## magnesium chelatase (CHLRE_07g325500v5) in Chlamydomonas reinhardtii

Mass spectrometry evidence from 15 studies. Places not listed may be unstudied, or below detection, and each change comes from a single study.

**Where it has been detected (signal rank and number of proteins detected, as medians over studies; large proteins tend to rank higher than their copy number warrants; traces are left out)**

  cultured cells	no. 410 of 2600 (12 studies, middle half 290 to 920)

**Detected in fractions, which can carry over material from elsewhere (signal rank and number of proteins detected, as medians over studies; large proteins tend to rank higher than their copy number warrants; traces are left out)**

  cultured cells, thylakoids	no. 320 of 2200 (1 study)
  thylakoids, BN-PAGE gel region	no. 210 of 820 (1 study)

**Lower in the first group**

  very low CO2 (24 h) vs high CO2, in wild type [Chlamydomonas reinhardtii CC-4349 cells grown photoautotrophically]: 4.3× (n=6)
  very low CO2 (24 h) vs high CO2, in CP12 deletion mutant [Chlamydomonas reinhardtii CC-4349 cells grown photoautotrophically]: 5.3× (n=6)

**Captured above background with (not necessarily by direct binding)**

  uL5c-HA pull-down vs untagged control, both after 15 min at 40 °C [anti-HA pull-downs of plastid ribosomes (uL5c-HA) from Chlamydomonas reinhardtii CC-1690 cells vs anti-HA pull-downs from Chlamydomonas reinhardtii CC-1690 cells without HA-tagged protein]: 6.8× (n=3)
  uL5c-HA pull-down vs untagged control, both after 180 min at 40 °C [anti-HA pull-downs of plastid ribosomes (uL5c-HA) from Chlamydomonas reinhardtii CC-1690 cells vs anti-HA pull-downs from Chlamydomonas reinhardtii CC-1690 cells without HA-tagged protein]: 18× (n=3)